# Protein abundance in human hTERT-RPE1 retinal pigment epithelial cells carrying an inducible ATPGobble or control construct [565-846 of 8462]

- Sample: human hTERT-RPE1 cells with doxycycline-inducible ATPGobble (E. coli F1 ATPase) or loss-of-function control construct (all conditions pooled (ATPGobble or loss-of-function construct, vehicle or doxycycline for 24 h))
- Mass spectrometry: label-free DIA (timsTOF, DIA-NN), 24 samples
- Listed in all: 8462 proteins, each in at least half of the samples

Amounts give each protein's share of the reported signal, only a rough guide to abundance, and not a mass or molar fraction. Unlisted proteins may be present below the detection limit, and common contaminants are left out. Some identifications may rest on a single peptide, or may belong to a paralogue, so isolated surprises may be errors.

Methionine--tRNA ligase, cytoplasmic (MARS1): 330 ppm; Delta-1-pyrroline-5-carboxylate synthase (ALDH18A1): 330 ppm; Ras-related protein Rab-7a (RAB7A): 330 ppm; Ubiquitin carboxyl-terminal hydrolase 14 (USP14): 330 ppm; Hexokinase-1 (HK1): 330 ppm; Signal recognition particle 9 kDa protein (SRP9): 330 ppm; 26S proteasome non-ATPase regulatory subunit 3 (PSMD3): 330 ppm; 26S proteasome non-ATPase regulatory subunit 6 (PSMD6): 330 ppm; Transmembrane protein 263 (TMEM263): 330 ppm; Protein canopy homolog 2 (CNPY2): 320 ppm; Alcohol dehydrogenase class-3 (ADH5): 320 ppm.
Coiled-coil-helix-coiled-coil-helix domain-containing protein 2 (CHCHD2): 320 ppm; Fatty acid synthase (FASN): 320 ppm; Drebrin-like protein (DBNL): 320 ppm; 26S proteasome non-ATPase regulatory subunit 12 (PSMD12): 320 ppm; Ubiquitin-associated protein 2-like (UBAP2L): 320 ppm; Tropomyosin alpha-3 chain (TPM3): 320 ppm; Splicing factor U2AF 65 kDa subunit (U2AF2): 320 ppm; 26S proteasome non-ATPase regulatory subunit 14 (PSMD14): 320 ppm; Ran GTPase-activating protein 1 (RANGAP1): 320 ppm; Fumarate hydratase, mitochondrial (FH): 320 ppm; Rho-related GTP-binding protein RhoG (RHOG): 320 ppm.
Coatomer subunit epsilon (COPE): 320 ppm; TAR DNA-binding protein 43 (TARDBP): 320 ppm; Guanine nucleotide-binding protein subunit alpha-13 (GNA13): 310 ppm; TATA-binding protein-associated factor 2N (TAF15): 310 ppm; Parathymosin (PTMS): 310 ppm; Peptidyl-prolyl cis-trans isomerase FKBP3 (FKBP3): 310 ppm; Proteasome subunit alpha type-5 (PSMA5): 310 ppm; V-type proton ATPase subunit B, brain isoform (ATP6V1B2): 310 ppm; Replication protein A 14 kDa subunit (RPA3): 310 ppm; Annexin A11 (ANXA11): 310 ppm; Threonine--tRNA ligase 1, cytoplasmic (TARS1): 310 ppm.
Splicing factor 3B subunit 3 (SF3B3): 310 ppm; Ornithine aminotransferase, mitochondrial (OAT): 310 ppm; Protein transport protein Sec24C (SEC24C): 310 ppm; Glycogen phosphorylase, brain form (PYGB): 310 ppm; LIM domain and actin-binding protein 1 (LIMA1): 310 ppm; Protein DEK (DEK): 310 ppm; Dolichyl-diphosphooligosaccharide--protein glycosyltransferase subunit 1 (RPN1): 310 ppm; Citrate synthase, mitochondrial (CS): 310 ppm; Vacuolar protein sorting-associated protein 35 (VPS35): 310 ppm; Rho-related GTP-binding protein RhoC (RHOC): 310 ppm; 26S proteasome regulatory subunit 4 (PSMC1): 310 ppm.
AP-2 complex subunit mu (AP2M1): 300 ppm; DnaJ homolog subfamily A member 1 (DNAJA1): 300 ppm; ATP-dependent RNA helicase DHX15 (DHX15): 300 ppm; Hypoxia up-regulated protein 1 (HYOU1): 300 ppm; 26S proteasome non-ATPase regulatory subunit 4 (PSMD4): 300 ppm; Importin-7 (IPO7): 300 ppm; PEST proteolytic signal-containing nuclear protein (PCNP): 300 ppm; Isoleucine--tRNA ligase, cytoplasmic (IARS1): 300 ppm; Guanine nucleotide-binding protein subunit beta-4 (GNB4): 300 ppm; RuvB-like 2 (RUVBL2): 300 ppm; Puromycin-sensitive aminopeptidase (NPEPPS): 300 ppm.
26S proteasome non-ATPase regulatory subunit 1 (PSMD1): 300 ppm; 26S proteasome regulatory subunit 10B (PSMC6): 300 ppm; DNA topoisomerase 1 (TOP1): 300 ppm; Proteasome subunit beta type-1 (PSMB1): 300 ppm; Calcium/calmodulin-dependent protein kinase type II subunit delta (CAMK2D): 300 ppm; Myeloid-associated differentiation marker (MYADM): 300 ppm; Thioredoxin-like protein 1 (TXNL1): 300 ppm; Protein CDV3 homolog (CDV3): 300 ppm; Proteasome subunit beta type-5 (PSMB5): 300 ppm; Gamma-enolase (ENO2): 290 ppm; Dihydropyrimidinase-related protein 3 (DPYSL3): 290 ppm.
Cytoplasmic dynein 1 intermediate chain 2 (DYNC1I2): 290 ppm; 26S proteasome regulatory subunit 7 (PSMC2): 290 ppm; Rho GTPase-activating protein 1 (ARHGAP1): 290 ppm; Eukaryotic peptide chain release factor subunit 1 (ETF1): 290 ppm; Heterogeneous nuclear ribonucleoprotein H2 (HNRNPH2): 290 ppm; Ras-related protein Rab-1A (RAB1A): 290 ppm; Protein S100-A16 (S100A16): 290 ppm; RNA transcription, translation and transport factor protein (RTRAF): 290 ppm; Small nuclear ribonucleoprotein Sm D2 (SNRPD2): 290 ppm; 26S proteasome non-ATPase regulatory subunit 13 (PSMD13): 290 ppm; rRNA 2'-O-methyltransferase fibrillarin (FBL): 290 ppm.
Ubiquitin thioesterase OTUB1 (OTUB1): 290 ppm; RNA-binding protein 8A (RBM8A): 290 ppm; Guanine nucleotide-binding protein G(I)/G(S)/G(T) subunit beta-1 (GNB1): 290 ppm; Spermatid perinuclear RNA-binding protein (STRBP): 290 ppm; RNA-binding Raly-like protein (RALYL): 290 ppm; AP-2 complex subunit alpha-1 (AP2A1): 290 ppm; Peptidyl-prolyl cis-trans isomerase FKBP4 (FKBP4): 290 ppm; Far upstream element-binding protein 3 (FUBP3): 290 ppm; Eukaryotic translation initiation factor 3 subunit H (EIF3H): 290 ppm; LIM domain only protein 7 (LMO7): 280 ppm; Prefoldin subunit 2 (PFDN2): 280 ppm.
Reticulocalbin-1 (RCN1): 280 ppm; Charged multivesicular body protein 4b (CHMP4B): 280 ppm; Programmed cell death protein 5 (PDCD5): 280 ppm; Eukaryotic translation initiation factor 3 subunit B (EIF3B): 280 ppm; Small nuclear ribonucleoprotein Sm D1 (SNRPD1): 280 ppm; Integrin alpha-5 (ITGA5): 280 ppm; Eukaryotic translation initiation factor 2 subunit 2 (EIF2S2): 280 ppm; Trifunctional purine biosynthetic protein adenosine-3 (GART): 280 ppm; Coatomer subunit zeta-1 (COPZ1): 280 ppm; Elongation factor Tu, mitochondrial (TUFM): 280 ppm; Rootletin (CROCC): 280 ppm.
Probable ATP-dependent RNA helicase DDX6 (DDX6): 280 ppm; Bcl-2-associated transcription factor 1 (BCLAF1): 280 ppm; Bifunctional glutamate/proline--tRNA ligase (EPRS1): 280 ppm; Dihydrofolate reductase 2, mitochondrial (DHFR2): 280 ppm; Vasodilator-stimulated phosphoprotein (VASP): 280 ppm; 6-phosphogluconolactonase (PGLS): 280 ppm; Sarcoplasmic/endoplasmic reticulum calcium ATPase 2 (ATP2A2): 280 ppm; D-dopachrome decarboxylase (DDT): 280 ppm; RNA-binding protein 3 (RBM3): 280 ppm; Serine/arginine-rich splicing factor 7 (SRSF7): 270 ppm; RNA-binding protein FXR1 (FXR1): 270 ppm.
Neutral cholesterol ester hydrolase 1 (NCEH1): 270 ppm; Persulfide dioxygenase ETHE1, mitochondrial (ETHE1): 270 ppm; Hypoxanthine-guanine phosphoribosyltransferase (HPRT1): 270 ppm; Nuclear pore complex protein Nup93 (NUP93): 270 ppm; Spermine synthase (SMS): 270 ppm; Scaffold protein ILK (ILK): 270 ppm; Ras-related protein Rab-5C (RAB5C): 270 ppm; Transportin-1 (TNPO1): 270 ppm; Ribosome-binding protein 1 (RRBP1): 270 ppm; Proteasome subunit beta type-6 (PSMB6): 270 ppm; UV excision repair protein RAD23 homolog B (RAD23B): 270 ppm.
Hippocalcin-like protein 1 (HPCAL1): 270 ppm; Histone H1.5 (H1-5): 270 ppm; Ataxin-10 (ATXN10): 270 ppm; Small nuclear ribonucleoprotein F (SNRPF): 270 ppm; Dipeptidyl peptidase 3 (DPP3): 270 ppm; Protein Niban 2 (NIBAN2): 270 ppm; Metallothionein-1E (MT1E): 270 ppm; Thymosin beta-10 (TMSB10): 270 ppm; U1 small nuclear ribonucleoprotein 70 kDa (SNRNP70): 260 ppm; Ras-related protein Rab-2A (RAB2A): 260 ppm; HLA class I histocompatibility antigen, B alpha chain (HLA-B): 260 ppm.
Uroporphyrinogen decarboxylase (UROD): 260 ppm; Dual specificity mitogen-activated protein kinase kinase 2 (MAP2K2): 260 ppm; Trifunctional enzyme subunit alpha, mitochondrial (HADHA): 260 ppm; RNA-splicing ligase RtcB homolog (RTCB): 260 ppm; Ubiquitin-fold modifier 1 (UFM1): 260 ppm; Monocarboxylate transporter 4 (SLC16A3): 260 ppm; Serine/arginine-rich splicing factor 6 (SRSF6): 260 ppm; Thrombospondin-1 (THBS1): 260 ppm; Phenylalanine--tRNA ligase beta subunit (FARSB): 260 ppm; RNA-binding protein Raly (RALY): 260 ppm; S-methyl-5'-thioadenosine phosphorylase (MTAP): 260 ppm.
Jupiter microtubule associated homolog 2 (JPT2): 260 ppm; Proteasome subunit beta type-7 (PSMB7): 260 ppm; DnaJ homolog subfamily B member 1 (DNAJB1): 260 ppm; ATPase GET3 (GET3): 260 ppm; NHP2-like protein 1 (SNU13): 260 ppm; Inositol monophosphatase 1 (IMPA1): 260 ppm; Histone-binding protein RBBP4 (RBBP4): 260 ppm; eIF5-mimic protein 2 (BZW1): 260 ppm; Tropomyosin beta chain (TPM2): 260 ppm; RNA-binding protein 14 (RBM14): 260 ppm; Peptidyl-prolyl cis-trans isomerase FKBP10 (FKBP10): 250 ppm.
RNA-binding protein EWS (EWSR1): 250 ppm; ATP-dependent DNA helicase Q1 (RECQL): 250 ppm; Eukaryotic translation initiation factor 5 (EIF5): 250 ppm; Eukaryotic translation initiation factor 3 subunit I (EIF3I): 250 ppm; SAP domain-containing ribonucleoprotein (SARNP): 250 ppm; Exportin-1 (XPO1): 250 ppm; dCTP pyrophosphatase 1 (DCTPP1): 250 ppm; Splicing factor 3B subunit 5 (SF3B5): 250 ppm; 28 kDa heat- and acid-stable phosphoprotein (PDAP1): 250 ppm; Isocitrate dehydrogenase [NADP], mitochondrial (IDH2): 250 ppm; Hepatoma-derived growth factor (HDGF): 250 ppm.
Protein RCC2 (RCC2): 250 ppm; 26S proteasome non-ATPase regulatory subunit 9 (PSMD9): 250 ppm; Aminoacyl tRNA synthase complex-interacting multifunctional protein 2 (AIMP2): 250 ppm; Serine/threonine-protein kinase 24 (STK24): 250 ppm; Chromobox protein homolog 5 (CBX5): 250 ppm; cAMP-dependent protein kinase type I-alpha regulatory subunit (PRKAR1A): 250 ppm; Serine/arginine-rich splicing factor 2 (SRSF2): 250 ppm; Serine/arginine repetitive matrix protein 2 (SRRM2): 250 ppm; F-actin-capping protein subunit alpha-2 (CAPZA2): 250 ppm; Heterogeneous nuclear ribonucleoprotein U-like protein 2 (HNRNPUL2): 250 ppm; Lamin-B2 (LMNB2): 250 ppm.
S-adenosylmethionine synthase isoform type-2 (MAT2A): 250 ppm; Eukaryotic translation initiation factor 3 subunit D (EIF3D): 250 ppm; Splicing factor 1 (SF1): 240 ppm; Alanine--tRNA ligase, cytoplasmic (AARS1): 240 ppm; Secernin-1 (SCRN1): 240 ppm; ATP-dependent 6-phosphofructokinase, liver type (PFKL): 240 ppm; Histidine--tRNA ligase, mitochondrial (HARS2): 240 ppm; Vesicle-associated membrane protein-associated protein A (VAPA): 240 ppm; Cold shock domain-containing protein E1 (CSDE1): 240 ppm; Vacuolar protein sorting-associated protein VTA1 homolog (VTA1): 240 ppm; Proteasome subunit alpha type-2 (PSMA2): 240 ppm.
Tyrosine--tRNA ligase, cytoplasmic (YARS1): 240 ppm; Mitochondrial import receptor subunit TOM34 (TOMM34): 240 ppm; Nuclear autoantigenic sperm protein (NASP): 240 ppm; DNA replication licensing factor MCM6 (MCM6): 240 ppm; Non-selective voltage-gated ion channel VDAC1 (VDAC1): 240 ppm; Heat shock protein HSP 90-alpha A2 (HSP90AA2P): 240 ppm, detected in 19 of 24; Calpastatin (CAST): 240 ppm; Pre-mRNA-processing factor 19 (PRPF19): 240 ppm; Eukaryotic translation initiation factor 3 subunit G (EIF3G): 240 ppm; Tropomodulin-3 (TMOD3): 240 ppm; Rho-related GTP-binding protein RhoB (RHOB): 240 ppm.
Catenin alpha-1 (CTNNA1): 240 ppm; Surfeit locus protein 4 (SURF4): 240 ppm; DNA damage-binding protein 1 (DDB1): 240 ppm; Protein AHNAK2 (AHNAK2): 240 ppm; U6 snRNA-associated Sm-like protein LSm3 (LSM3): 240 ppm; Coronin-1B (CORO1B): 230 ppm; Cullin-4B (CUL4B): 230 ppm; 26S proteasome non-ATPase regulatory subunit 8 (PSMD8): 230 ppm; Glutamine--tRNA ligase (QARS1): 230 ppm; Splicing factor U2AF 35 kDa subunit (U2AF1): 230 ppm; Ubiquitin-conjugating enzyme E2 D3 (UBE2D3): 230 ppm.
Nucleolar RNA helicase 2 (DDX21): 230 ppm; Prefoldin subunit 6 (PFDN6): 230 ppm; Eukaryotic translation initiation factor 3 subunit K (EIF3K): 230 ppm; DnaJ homolog subfamily A member 2 (DNAJA2): 230 ppm; Serine/threonine-protein phosphatase 2A catalytic subunit alpha isoform (PPP2CA): 230 ppm; Transformer-2 protein homolog beta (TRA2B): 230 ppm; Adenylosuccinate synthetase isozyme 2 (ADSS2): 230 ppm; Unconventional myosin-Ic (MYO1C): 230 ppm; DNA replication licensing factor MCM7 (MCM7): 230 ppm; General vesicular transport factor p115 (USO1): 230 ppm; 4-trimethylaminobutyraldehyde dehydrogenase (ALDH9A1): 230 ppm.
Large ribosomal subunit protein eL38 (RPL38): 230 ppm; CCN family member 1 (CCN1): 230 ppm; Cyclin-dependent kinase 1 (CDK1): 230 ppm; Barrier-to-autointegration factor (BANF1): 230 ppm; Adenine phosphoribosyltransferase (APRT): 230 ppm; Retinaldehyde dehydrogenase 3 (ALDH1A3): 220 ppm; N-terminal Xaa-Pro-Lys N-methyltransferase 1 (NTMT1): 220 ppm; Enoyl-CoA hydratase, mitochondrial (ECHS1): 220 ppm; Nuclear ubiquitous casein and cyclin-dependent kinase substrate 1 (NUCKS1): 220 ppm; Ras suppressor protein 1 (RSU1): 220 ppm; CTP synthase 1 (CTPS1): 220 ppm.
Astrocytic phosphoprotein PEA-15 (PEA15): 220 ppm; DNA replication licensing factor MCM3 (MCM3): 220 ppm; Importin subunit alpha-4 (KPNA3): 220 ppm; Protein arginine N-methyltransferase 5 (PRMT5): 220 ppm; 26S proteasome regulatory subunit 6B (PSMC4): 220 ppm; UTP--glucose-1-phosphate uridylyltransferase (UGP2): 220 ppm; Proteasome subunit beta type-4 (PSMB4): 220 ppm; Heterogeneous nuclear ribonucleoprotein U-like protein 1 (HNRNPUL1): 220 ppm; Glyoxalase domain-containing protein 4 (GLOD4): 220 ppm; Signal peptidase complex catalytic subunit SEC11A (SEC11A): 220 ppm; Eukaryotic translation initiation factor 3 subunit M (EIF3M): 220 ppm.
Dihydrolipoyllysine-residue succinyltransferase component of 2-oxoglutarate dehydrogenase complex, mitochondrial (DLST): 220 ppm; Serine/threonine-protein phosphatase PP1-alpha catalytic subunit (PPP1CA): 220 ppm; Serine/threonine-protein phosphatase 2A 55 kDa regulatory subunit B alpha isoform (PPP2R2A): 220 ppm; Beta-2-microglobulin (B2M): 220 ppm; Xaa-Pro aminopeptidase 1 (XPNPEP1): 220 ppm; Mitogen-activated protein kinase 1 (MAPK1): 220 ppm; Glycylpeptide N-tetradecanoyltransferase 1 (NMT1): 220 ppm; N-acetyl-D-glucosamine kinase (NAGK): 220 ppm; Guanine nucleotide-binding protein G(I)/G(S)/G(O) subunit gamma-12 (GNG12): 220 ppm; Ubiquilin-2 (UBQLN2): 220 ppm; Fermitin family homolog 2 (FERMT2): 220 ppm.
Methionine adenosyltransferase 2 subunit beta (MAT2B): 220 ppm; Glutaredoxin-3 (GLRX3): 220 ppm; Acetyl-CoA acetyltransferase, mitochondrial (ACAT1): 220 ppm; Ras-related protein Rap-1A (RAP1A): 220 ppm; Tryptophan--tRNA ligase, cytoplasmic (WARS1): 220 ppm; Vacuolar protein sorting-associated protein 29 (VPS29): 210 ppm; Insulin-like growth factor-binding protein 7 (IGFBP7): 210 ppm; Splicing factor 3B subunit 2 (SF3B2): 210 ppm; Dynein light chain Tctex-type 1 (DYNLT1): 210 ppm; Y-box-binding protein 1 (YBX1): 210 ppm; Lysine--tRNA ligase (KARS1): 210 ppm.
Serine/threonine-protein kinase PAK 2 (PAK2): 210 ppm; Apoptosis regulator BAX (BAX): 210 ppm; Poly(rC)-binding protein 3 (PCBP3): 210 ppm; Thyroid hormone receptor-associated protein 3 (THRAP3): 210 ppm; Thymosin beta-4 (TMSB4X): 210 ppm; ATP synthase peripheral stalk subunit d, mitochondrial (ATP5PD): 210 ppm; POTE ankyrin domain family member I (POTEI): 210 ppm; High mobility group protein HMG-I/HMG-Y (HMGA1): 210 ppm; E3 ubiquitin-protein ligase UBR4 (UBR4): 210 ppm; Ribonucleoside-diphosphate reductase large subunit (RRM1): 210 ppm; Neurolysin, mitochondrial (NLN): 210 ppm.
Crk-like protein (CRKL): 210 ppm; Signal transducer and activator of transcription 1-alpha/beta (STAT1): 210 ppm; Mesencephalic astrocyte-derived neurotrophic factor (MANF): 210 ppm; Transformer-2 protein homolog alpha (TRA2A): 210 ppm; Uridine-cytidine kinase 2 (UCK2): 210 ppm; THO complex subunit 4 (ALYREF): 210 ppm; ATP-binding cassette sub-family E member 1 (ABCE1): 210 ppm.